**Proteins in laser-microdissected small airways from human nonfibrotic control lungs (rows 1–262 of 2628)**

Small airway regions were cut by laser capture microdissection from formalin-fixed, paraffin-embedded lung sections of people without lung fibrosis. They are controls in a study of idiopathic pulmonary fibrosis and the MUC5B promoter variant. In the distal lung, MUC5B is made mainly by secretory cells of these small airways.

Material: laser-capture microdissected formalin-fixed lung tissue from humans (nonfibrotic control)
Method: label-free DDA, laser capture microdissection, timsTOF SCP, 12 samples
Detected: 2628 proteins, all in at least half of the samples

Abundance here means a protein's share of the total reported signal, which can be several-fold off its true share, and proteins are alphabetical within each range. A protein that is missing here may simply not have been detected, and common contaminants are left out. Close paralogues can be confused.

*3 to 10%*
{"symbol": "COL1A1", "accession": "P02452", "protein": "Collagen alpha-1(I) chain"}

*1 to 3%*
{"gene": "ACTB", "accession": "P60709", "description": "Actin, cytoplasmic 1"}
{"gene": "ANXA2", "accession": "P07355", "description": "Annexin A2"}
{"gene": "CAPS", "accession": "Q13938", "description": "Calcyphosin"}
{"gene": "COL1A2", "accession": "P08123", "description": "Collagen alpha-2(I) chain"}
{"gene": "COL3A1", "accession": "P02461", "description": "Collagen alpha-1(III) chain"}
{"gene": "DSP", "accession": "P15924", "description": "Desmoplakin"}
{"gene": "EEF1A1", "accession": "P68104", "description": "Elongation factor 1-alpha 1"}
{"gene": "H4C1", "accession": "P62805", "description": "Histone H4"}
{"gene": "KRT18", "accession": "P05783", "description": "Keratin, type I cytoskeletal 18"}
{"gene": "KRT19", "accession": "P08727", "description": "Keratin, type I cytoskeletal 19"}
{"gene": "KRT8", "accession": "P05787", "description": "Keratin, type II cytoskeletal 8"}
{"gene": "TUBB4B", "accession": "P68371", "description": "Tubulin beta-4B chain"}

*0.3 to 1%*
{"symbol": "AHNAK", "protein id": "Q09666", "name": "Neuroblast differentiation-associated protein AHNAK"}
{"symbol": "ALB", "protein id": "P02768", "name": "Albumin"}
{"symbol": "ANXA1", "protein id": "P04083", "name": "Annexin A1"}
{"symbol": "ATP1A1", "protein id": "P05023", "name": "Sodium/potassium-transporting ATPase subunit alpha-1"}
{"symbol": "ATP5F1A", "protein id": "P25705", "name": "ATP synthase F(1) complex subunit alpha, mitochondrial"}
{"symbol": "ATP5F1B", "protein id": "P06576", "name": "ATP synthase F(1) complex subunit beta, mitochondrial"}
{"symbol": "CLTC", "protein id": "Q00610", "name": "Clathrin heavy chain 1"}
{"symbol": "CROCC", "protein id": "Q5TZA2", "name": "Rootletin"}
{"symbol": "CTSD", "protein id": "P07339", "name": "Cathepsin D"}
{"symbol": "DYNC1H1", "protein id": "Q14204", "name": "Cytoplasmic dynein 1 heavy chain 1"}
{"symbol": "GAPDH", "protein id": "P04406", "name": "Glyceraldehyde-3-phosphate dehydrogenase"}
{"symbol": "H1-4", "protein id": "P10412", "name": "Histone H1.4"}
{"symbol": "H2AC11", "protein id": "P0C0S8", "name": "Histone H2A type 1"}
{"symbol": "H2BC12", "protein id": "O60814", "name": "Histone H2B type 1-K"}
{"symbol": "H3C1", "protein id": "P68431", "name": "Histone H3.1"}
{"symbol": "HBA1", "protein id": "P69905", "name": "Hemoglobin subunit alpha"}
{"symbol": "HBB", "protein id": "P68871", "name": "Hemoglobin subunit beta"}
{"symbol": "HNRNPM", "protein id": "P52272", "name": "Heterogeneous nuclear ribonucleoprotein M"}
{"symbol": "HSP90AA1", "protein id": "P07900", "name": "Heat shock protein HSP 90-alpha"}
{"symbol": "HSPA1A", "protein id": "P0DMV8", "name": "Heat shock 70 kDa protein 1A"}
{"symbol": "HSPA5", "protein id": "P11021", "name": "Endoplasmic reticulum chaperone BiP"}
{"symbol": "HSPA8", "protein id": "P11142", "name": "Heat shock cognate 71 kDa protein"}
{"symbol": "HSPB1", "protein id": "P04792", "name": "Heat shock protein beta-1"}
{"symbol": "JUP", "protein id": "P14923", "name": "Junction plakoglobin"}
{"symbol": "KRT7", "protein id": "P08729", "name": "Keratin, type II cytoskeletal 7"}
{"symbol": "LMNA", "protein id": "P02545", "name": "Prelamin-A/C"}
{"symbol": "MYH14", "protein id": "Q7Z406", "name": "Myosin-14"}
{"symbol": "MYH9", "protein id": "P35579", "name": "Myosin-9"}
{"symbol": "PKM", "protein id": "P14618", "name": "Pyruvate kinase PKM"}
{"symbol": "PLEC", "protein id": "Q15149", "name": "Plectin"}
{"symbol": "PODN", "protein id": "Q7Z5L7", "name": "Podocan"}
{"symbol": "PRDX1", "protein id": "Q06830", "name": "Peroxiredoxin-1"}
{"symbol": "RPS27A", "protein id": "P62979", "name": "Ubiquitin-ribosomal protein eS31 fusion protein"}
{"symbol": "TPPP3", "protein id": "Q9BW30", "name": "Tubulin polymerization-promoting protein family member 3"}
{"symbol": "TUBA1A", "protein id": "Q71U36", "name": "Tubulin alpha-1A chain"}
{"symbol": "VIM", "protein id": "P08670", "name": "Vimentin"}

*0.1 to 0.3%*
{"symbol": "ACTN4", "accession": "O43707", "description": "Alpha-actinin-4"}
{"symbol": "AGR3", "accession": "Q8TD06", "description": "Anterior gradient protein 3"}
{"symbol": "ALDH1A1", "accession": "P00352", "description": "Aldehyde dehydrogenase 1A1"}
{"symbol": "ALDH2", "accession": "P05091", "description": "Aldehyde dehydrogenase, mitochondrial"}
{"symbol": "ALDOA", "accession": "P04075", "description": "Fructose-bisphosphate aldolase A"}
{"symbol": "ALOX15", "accession": "P16050", "description": "Polyunsaturated fatty acid lipoxygenase ALOX15"}
{"symbol": "ANXA4", "accession": "P09525", "description": "Annexin A4"}
{"symbol": "ANXA5", "accession": "P08758", "description": "Annexin A5"}
{"symbol": "ARG1", "accession": "P05089", "description": "Arginase-1"}
{"symbol": "ARVCF", "accession": "O00192", "description": "Splicing regulator ARVCF"}
{"symbol": "ATAD3B", "accession": "Q5T9A4", "description": "ATPase family AAA domain-containing protein 3B"}
{"symbol": "ATP2A2", "accession": "P16615", "description": "Sarcoplasmic/endoplasmic reticulum calcium ATPase 2"}
{"symbol": "AZGP1", "accession": "P25311", "description": "Zinc-alpha-2-glycoprotein"}
{"symbol": "BNIP1", "accession": "Q12981", "description": "Vesicle transport protein SEC20"}
{"symbol": "CALM1", "accession": "P0DP23", "description": "Calmodulin-1"}
{"symbol": "CAT", "accession": "P04040", "description": "Catalase"}
{"symbol": "CBR1", "accession": "P16152", "description": "Carbonyl reductase [NADPH] 1"}
{"symbol": "CCT8", "accession": "P50990", "description": "T-complex protein 1 subunit theta"}
{"symbol": "CIMAP1B", "accession": "A8MYP8", "description": "Ciliary microtubule associated protein 1B"}
{"symbol": "COL6A3", "accession": "P12111", "description": "Collagen alpha-3(VI) chain"}
{"symbol": "CROCC2", "accession": "H7BZ55", "description": "Ciliary rootlet coiled-coil protein 2"}
{"symbol": "EEF2", "accession": "P13639", "description": "Elongation factor 2"}
{"symbol": "ENO1", "accession": "P06733", "description": "Alpha-enolase"}
{"symbol": "EPHX1", "accession": "P07099", "description": "Epoxide hydrolase 1"}
{"symbol": "EPPK1", "accession": "P58107", "description": "Epiplakin"}
{"symbol": "EZR", "accession": "P15311", "description": "Ezrin"}
{"symbol": "FABP5", "accession": "Q01469", "description": "Fatty acid-binding protein 5"}
{"symbol": "FBN1", "accession": "P35555", "description": "Fibrillin-1"}
{"symbol": "FLNA", "accession": "P21333", "description": "Filamin-A"}
{"symbol": "FLNB", "accession": "O75369", "description": "Filamin-B"}
{"symbol": "GGCT", "accession": "O75223", "description": "Gamma-glutamylcyclotransferase"}
{"symbol": "GOLGA3", "accession": "Q08378", "description": "Golgin subfamily A member 3"}
{"symbol": "GSN", "accession": "P06396", "description": "Gelsolin"}
{"symbol": "GSTA2", "accession": "P09210", "description": "Glutathione S-transferase A2"}
{"symbol": "GSTP1", "accession": "P09211", "description": "Glutathione S-transferase P"}
{"symbol": "H3-7", "accession": "Q5TEC6", "description": "Histone H3-7"}
{"symbol": "HK1", "accession": "P19367", "description": "Hexokinase-1"}
{"symbol": "HNRNPA1", "accession": "P09651", "description": "Heterogeneous nuclear ribonucleoprotein A1"}
{"symbol": "HNRNPA2B1", "accession": "P22626", "description": "Heterogeneous nuclear ribonucleoproteins A2/B1"}
{"symbol": "HNRNPC", "accession": "P07910", "description": "Heterogeneous nuclear ribonucleoproteins C1/C2"}
{"symbol": "HNRNPK", "accession": "P61978", "description": "Heterogeneous nuclear ribonucleoprotein K"}
{"symbol": "HNRNPU", "accession": "Q00839", "description": "Heterogeneous nuclear ribonucleoprotein U"}
{"symbol": "HSP90AB1", "accession": "P08238", "description": "Heat shock protein HSP 90-beta"}
{"symbol": "HSP90B1", "accession": "P14625", "description": "Endoplasmin"}
{"symbol": "HSPA9", "accession": "P38646", "description": "Stress-70 protein, mitochondrial"}
{"symbol": "HSPD1", "accession": "P10809", "description": "60 kDa heat shock protein, mitochondrial"}
{"symbol": "IQGAP1", "accession": "P46940", "description": "Ras GTPase-activating-like protein IQGAP1"}
{"symbol": "LDHB", "accession": "P07195", "description": "L-lactate dehydrogenase B chain"}
{"symbol": "LGALS3", "accession": "P17931", "description": "Galectin-3"}
{"symbol": "LMNB1", "accession": "P20700", "description": "Lamin-B1"}
{"symbol": "LMNB2", "accession": "Q03252", "description": "Lamin-B2"}
{"symbol": "LYZ", "accession": "P61626", "description": "Lysozyme C"}
{"symbol": "MAPRE3", "accession": "Q9UPY8", "description": "Microtubule-associated protein RP/EB family member 3"}
{"symbol": "MDH2", "accession": "P40926", "description": "Malate dehydrogenase, mitochondrial"}
{"symbol": "MIA3", "accession": "Q5JRA6", "description": "Transport and Golgi organization protein 1 homolog"}
{"symbol": "MSN", "accession": "P26038", "description": "Moesin"}
{"symbol": "MVP", "accession": "Q14764", "description": "Major vault protein"}
{"symbol": "NONO", "accession": "Q15233", "description": "Non-POU domain-containing octamer-binding protein"}
{"symbol": "PABPC1", "accession": "P11940", "description": "Polyadenylate-binding protein 1"}
{"symbol": "PARK7", "accession": "Q99497", "description": "Parkinson disease protein 7"}
{"symbol": "PCBP1", "accession": "Q15365", "description": "Poly(rC)-binding protein 1"}
{"symbol": "PDIA3", "accession": "P30101", "description": "Protein disulfide-isomerase A3"}
{"symbol": "PDXDC1", "accession": "Q6P996", "description": "Pyridoxal-dependent decarboxylase domain-containing protein 1"}
{"symbol": "PGK1", "accession": "P00558", "description": "Phosphoglycerate kinase 1"}
{"symbol": "PHB1", "accession": "P35232", "description": "Prohibitin 1"}
{"symbol": "PKP1", "accession": "Q13835", "description": "Plakophilin-1"}
{"symbol": "PML", "accession": "P29590", "description": "Protein PML"}
{"symbol": "PPIA", "accession": "P62937", "description": "Peptidyl-prolyl cis-trans isomerase A"}
{"symbol": "PPL", "accession": "O60437", "description": "Periplakin"}
{"symbol": "PRDX2", "accession": "P32119", "description": "Peroxiredoxin-2"}
{"symbol": "PRDX5", "accession": "P30044", "description": "Peroxiredoxin-5, mitochondrial"}
{"symbol": "PRKDC", "accession": "P78527", "description": "DNA-dependent protein kinase catalytic subunit"}
{"symbol": "PTCD3", "accession": "Q96EY7", "description": "Small ribosomal subunit protein mS39"}
{"symbol": "RPS3", "accession": "P23396", "description": "Small ribosomal subunit protein uS3"}
{"symbol": "RPS8", "accession": "P62241", "description": "Small ribosomal subunit protein eS8"}
{"symbol": "RRBP1", "accession": "Q9P2E9", "description": "Ribosome-binding protein 1"}
{"symbol": "RUVBL1", "accession": "Q9Y265", "description": "RuvB-like 1"}
{"symbol": "RUVBL2", "accession": "Q9Y230", "description": "RuvB-like 2"}
{"symbol": "S100A11", "accession": "P31949", "description": "Protein S100-A11"}
{"symbol": "S100A6", "accession": "P06703", "description": "Protein S100-A6"}
{"symbol": "S100A9", "accession": "P06702", "description": "Protein S100-A9"}
{"symbol": "SAMHD1", "accession": "Q9Y3Z3", "description": "Deoxynucleoside triphosphate triphosphohydrolase SAMHD1"}
{"symbol": "SELENBP1", "accession": "Q13228", "description": "Methanethiol oxidase"}
{"symbol": "SERPINB1", "accession": "P30740", "description": "Leukocyte elastase inhibitor"}
{"symbol": "SPTAN1", "accession": "Q13813", "description": "Spectrin alpha chain, non-erythrocytic 1"}
{"symbol": "SPTBN1", "accession": "Q01082", "description": "Spectrin beta chain, non-erythrocytic 1"}
{"symbol": "SPTBN2", "accession": "O15020", "description": "Spectrin beta chain, non-erythrocytic 2"}
{"symbol": "SRI", "accession": "P30626", "description": "Sorcin"}
{"symbol": "TAGLN2", "accession": "P37802", "description": "Transgelin-2"}
{"symbol": "TKT", "accession": "P29401", "description": "Transketolase"}
{"symbol": "TPI1", "accession": "P60174", "description": "Triosephosphate isomerase"}
{"symbol": "TUBA3E", "accession": "Q6PEY2", "description": "Tubulin alpha-3E chain"}
{"symbol": "TUBB2A", "accession": "Q13885", "description": "Tubulin beta-2A chain"}
{"symbol": "TUFM", "accession": "P49411", "description": "Elongation factor Tu, mitochondrial"}
{"symbol": "UGDH", "accession": "O60701", "description": "UDP-glucose 6-dehydrogenase"}
{"symbol": "VCL", "accession": "P18206", "description": "Vinculin"}
{"symbol": "VCP", "accession": "P55072", "description": "Transitional endoplasmic reticulum ATPase"}
{"symbol": "YWHAE", "accession": "P62258", "description": "14-3-3 protein epsilon"}
{"symbol": "YWHAH", "accession": "Q04917", "description": "14-3-3 protein eta"}
{"symbol": "YWHAZ", "accession": "P63104", "description": "14-3-3 protein zeta/delta"}

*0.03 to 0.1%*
{"gene": "ACO2", "protein id": "Q99798", "protein name": "Aconitate hydratase, mitochondrial"}
{"gene": "AGR2", "protein id": "O95994", "protein name": "Anterior gradient protein 2 homolog"}
{"gene": "AHCY", "protein id": "P23526", "protein name": "Adenosylhomocysteinase"}
{"gene": "AKR1A1", "protein id": "P14550", "protein name": "Aldo-keto reductase family 1 member A1"}
{"gene": "AKR1C3", "protein id": "P42330", "protein name": "Aldo-keto reductase family 1 member C3"}
{"gene": "ALCAM", "protein id": "Q13740", "protein name": "CD166 antigen"}
{"gene": "ALDH7A1", "protein id": "P49419", "protein name": "Alpha-aminoadipic semialdehyde dehydrogenase"}
{"gene": "ALDH9A1", "protein id": "P49189", "protein name": "4-trimethylaminobutyraldehyde dehydrogenase"}
{"gene": "ANXA11", "protein id": "P50995", "protein name": "Annexin A11"}
{"gene": "ANXA7", "protein id": "P20073", "protein name": "Annexin A7"}
{"gene": "ARF3", "protein id": "P61204", "protein name": "ADP-ribosylation factor 3"}
{"gene": "ASAH1", "protein id": "Q13510", "protein name": "Acid ceramidase"}
{"gene": "ATP5PO", "protein id": "P48047", "protein name": "ATP synthase peripheral stalk subunit OSCP, mitochondrial"}
{"gene": "BLMH", "protein id": "Q13867", "protein name": "Bleomycin hydrolase"}
{"gene": "C3", "protein id": "P01024", "protein name": "Complement C3"}
{"gene": "CAPN1", "protein id": "P07384", "protein name": "Calpain-1 catalytic subunit"}
{"gene": "CCT2", "protein id": "P78371", "protein name": "T-complex protein 1 subunit beta"}
{"gene": "CCT3", "protein id": "P49368", "protein name": "T-complex protein 1 subunit gamma"}
{"gene": "CCT4", "protein id": "P50991", "protein name": "T-complex protein 1 subunit delta"}
{"gene": "CDH1", "protein id": "P12830", "protein name": "Cadherin-1"}
{"gene": "CES1", "protein id": "P23141", "protein name": "Liver carboxylesterase 1"}
{"gene": "CFL1", "protein id": "P23528", "protein name": "Cofilin-1"}
{"gene": "CKB", "protein id": "P12277", "protein name": "Creatine kinase B-type"}
{"gene": "CLIC1", "protein id": "O00299", "protein name": "Chloride intracellular channel protein 1"}
{"gene": "CNDP2", "protein id": "Q96KP4", "protein name": "Cytosolic non-specific dipeptidase"}
{"gene": "COG1", "protein id": "Q8WTW3", "protein name": "Conserved oligomeric Golgi complex subunit 1"}
{"gene": "CTNNA1", "protein id": "P35221", "protein name": "Catenin alpha-1"}
{"gene": "CYB5A", "protein id": "P00167", "protein name": "Cytochrome b5"}
{"gene": "DDAH1", "protein id": "O94760", "protein name": "N(G),N(G)-dimethylarginine dimethylaminohydrolase 1"}
{"gene": "DDX17", "protein id": "Q92841", "protein name": "Probable ATP-dependent RNA helicase DDX17"}
{"gene": "DDX23", "protein id": "Q9BUQ8", "protein name": "Probable ATP-dependent RNA helicase DDX23"}
{"gene": "DDX39B", "protein id": "Q13838", "protein name": "Spliceosome RNA helicase DDX39B"}
{"gene": "DDX60", "protein id": "Q8IY21", "protein name": "Probable ATP-dependent RNA helicase DDX60"}
{"gene": "DHX9", "protein id": "Q08211", "protein name": "ATP-dependent RNA helicase A"}
{"gene": "DNAH5", "protein id": "Q8TE73", "protein name": "Dynein axonemal heavy chain 5"}
{"gene": "DPYSL2", "protein id": "Q16555", "protein name": "Dihydropyrimidinase-related protein 2"}
{"gene": "EIF4A1", "protein id": "P60842", "protein name": "Eukaryotic initiation factor 4A-I"}
{"gene": "EIF4A2", "protein id": "Q14240", "protein name": "Eukaryotic initiation factor 4A-II"}
{"gene": "ERICH3", "protein id": "Q5RHP9", "protein name": "Glutamate-rich protein 3"}
{"gene": "FDXR", "protein id": "P22570", "protein name": "NADPH:adrenodoxin oxidoreductase, mitochondrial"}
{"gene": "FUBP1", "protein id": "Q96AE4", "protein name": "Far upstream element-binding protein 1"}
{"gene": "GANAB", "protein id": "Q14697", "protein name": "Neutral alpha-glucosidase AB"}
{"gene": "GDI2", "protein id": "P50395", "protein name": "Rab GDP dissociation inhibitor beta"}
{"gene": "GLUD1", "protein id": "P00367", "protein name": "Glutamate dehydrogenase 1, mitochondrial"}
{"gene": "GOT2", "protein id": "P00505", "protein name": "Aspartate aminotransferase, mitochondrial"}
{"gene": "GPI", "protein id": "P06744", "protein name": "Glucose-6-phosphate isomerase"}
{"gene": "GSDMA", "protein id": "Q96QA5", "protein name": "Gasdermin-A"}
{"gene": "HADHB", "protein id": "P55084", "protein name": "Trifunctional enzyme subunit beta, mitochondrial"}
{"gene": "HAL", "protein id": "P42357", "protein name": "Histidine ammonia-lyase"}
{"gene": "HNRNPR", "protein id": "O43390", "protein name": "Heterogeneous nuclear ribonucleoprotein R"}
{"gene": "HSPE1", "protein id": "P61604", "protein name": "10 kDa heat shock protein, mitochondrial"}
{"gene": "HYOU1", "protein id": "Q9Y4L1", "protein name": "Hypoxia up-regulated protein 1"}
{"gene": "IDH1", "protein id": "O75874", "protein name": "Isocitrate dehydrogenase [NADP] cytoplasmic"}
{"gene": "IDH2", "protein id": "P48735", "protein name": "Isocitrate dehydrogenase [NADP], mitochondrial"}
{"gene": "IGHA1", "protein id": "P01876", "protein name": "Immunoglobulin heavy constant alpha 1"}
{"gene": "IGHG1", "protein id": "P01857", "protein name": "Immunoglobulin heavy constant gamma 1"}
{"gene": "KCTD12", "protein id": "Q96CX2", "protein name": "BTB/POZ domain-containing protein KCTD12"}
{"gene": "KHSRP", "protein id": "Q92945", "protein name": "Far upstream element-binding protein 2"}
{"gene": "LAMB3", "protein id": "Q13751", "protein name": "Laminin subunit beta-3"}
{"gene": "LGALS7", "protein id": "P47929", "protein name": "Galectin-7"}
{"gene": "LMO7", "protein id": "Q8WWI1", "protein name": "LIM domain only protein 7"}
{"gene": "LRBA", "protein id": "P50851", "protein name": "Lipopolysaccharide-responsive and beige-like anchor protein"}
{"gene": "LTA4H", "protein id": "P09960", "protein name": "Leukotriene A-4 hydrolase"}
{"gene": "MACF1", "protein id": "Q9UPN3", "protein name": "Microtubule-actin cross-linking factor 1, isoforms 1/2/3/4/5"}
{"gene": "MAOA", "protein id": "P21397", "protein name": "Amine oxidase [flavin-containing] A"}
{"gene": "MIF", "protein id": "P14174", "protein name": "Macrophage migration inhibitory factor"}
{"gene": "MMP23B", "protein id": "O75900", "protein name": "Matrix metalloproteinase-23"}
{"gene": "MPO", "protein id": "P05164", "protein name": "Myeloperoxidase"}
{"gene": "MXRA5", "protein id": "Q9NR99", "protein name": "Matrix-remodeling-associated protein 5"}
{"gene": "MYL6", "protein id": "P60660", "protein name": "Myosin light polypeptide 6"}
{"gene": "NCCRP1", "protein id": "Q6ZVX7", "protein name": "F-box only protein 50"}
{"gene": "NCL", "protein id": "P19338", "protein name": "Nucleolin"}
{"gene": "P4HB", "protein id": "P07237", "protein name": "Protein disulfide-isomerase"}
{"gene": "PDIA4", "protein id": "P13667", "protein name": "Protein disulfide-isomerase A4"}
{"gene": "PDLIM1", "protein id": "O00151", "protein name": "PDZ and LIM domain protein 1"}
{"gene": "PFN1", "protein id": "P07737", "protein name": "Profilin-1"}
{"gene": "PGRMC1", "protein id": "O00264", "protein name": "Membrane-associated progesterone receptor component 1"}
{"gene": "PHB2", "protein id": "Q99623", "protein name": "Prohibitin-2"}
{"gene": "PLD3", "protein id": "Q8IV08", "protein name": "5'-3' exonuclease PLD3"}
{"gene": "PLXNB2", "protein id": "O15031", "protein name": "Plexin-B2"}
{"gene": "POF1B", "protein id": "Q8WVV4", "protein name": "Protein POF1B"}
{"gene": "PRDX6", "protein id": "P30041", "protein name": "Peroxiredoxin-6"}
{"gene": "PRRC2C", "protein id": "Q9Y520", "protein name": "Protein PRRC2C"}
{"gene": "PSMA1", "protein id": "P25786", "protein name": "Proteasome subunit alpha type-1"}
{"gene": "RAB11B", "protein id": "Q15907", "protein name": "Ras-related protein Rab-11B"}
{"gene": "RAB14", "protein id": "P61106", "protein name": "Ras-related protein Rab-14"}
{"gene": "RACK1", "protein id": "P63244", "protein name": "Small ribosomal subunit protein RACK1"}
{"gene": "RBM14", "protein id": "Q96PK6", "protein name": "RNA-binding protein 14"}
{"gene": "RBMX", "protein id": "P38159", "protein name": "RNA-binding motif protein, X chromosome"}
{"gene": "RO60", "protein id": "P10155", "protein name": "RNA-binding protein RO60"}
{"gene": "RPL13", "protein id": "P26373", "protein name": "Large ribosomal subunit protein eL13"}
{"gene": "RPL18", "protein id": "Q07020", "protein name": "Large ribosomal subunit protein eL18"}
{"gene": "RPN1", "protein id": "P04843", "protein name": "Dolichyl-diphosphooligosaccharide--protein glycosyltransferase subunit 1"}
{"gene": "RPS18", "protein id": "P62269", "protein name": "Small ribosomal subunit protein uS13"}
{"gene": "RPSA", "protein id": "P08865", "protein name": "Small ribosomal subunit protein uS2"}
{"gene": "S100A8", "protein id": "P05109", "protein name": "Protein S100-A8"}
{"gene": "SCGB1A1", "protein id": "P11684", "protein name": "Uteroglobin"}
{"gene": "SERPINB6", "protein id": "P35237", "protein name": "Serpin B6"}
{"gene": "SFPQ", "protein id": "P23246", "protein name": "Splicing factor, proline- and glutamine-rich"}
{"gene": "SFTPB", "protein id": "P07988", "protein name": "Pulmonary surfactant-associated protein B"}
{"gene": "SLC25A5", "protein id": "P05141", "protein name": "ADP/ATP translocase 2"}
{"gene": "SNRNP200", "protein id": "O75643", "protein name": "U5 small nuclear ribonucleoprotein 200 kDa helicase"}
{"gene": "SYNE2", "protein id": "Q8WXH0", "protein name": "Nesprin-2"}
{"gene": "TALDO1", "protein id": "P37837", "protein name": "Transaldolase"}
{"gene": "TBC1D24", "protein id": "Q9ULP9", "protein name": "TBC1 domain family member 24"}
{"gene": "TCP1", "protein id": "P17987", "protein name": "T-complex protein 1 subunit alpha"}
{"gene": "TGM2", "protein id": "P21980", "protein name": "Protein-glutamine gamma-glutamyltransferase 2"}
{"gene": "TPM4", "protein id": "P67936", "protein name": "Tropomyosin alpha-4 chain"}
{"gene": "TUBB", "protein id": "P07437", "protein name": "Tubulin beta chain"}
{"gene": "TXN", "protein id": "P10599", "protein name": "Thioredoxin"}
{"gene": "UBA1", "protein id": "P22314", "protein name": "Ubiquitin-like modifier-activating enzyme 1"}
{"gene": "XRCC5", "protein id": "P13010", "protein name": "X-ray repair cross-complementing protein 5"}
{"gene": "YWHAB", "protein id": "P31946", "protein name": "14-3-3 protein beta/alpha"}

Proteins of ciliated cells stand out, including tubulins, calcyphosin, TPPP3 and the ciliary rootlet protein rootletin. Epithelial keratins 7, 8, 18 and 19 and desmosomal proteins mark the airway lining. Collagens come from the surrounding airway wall.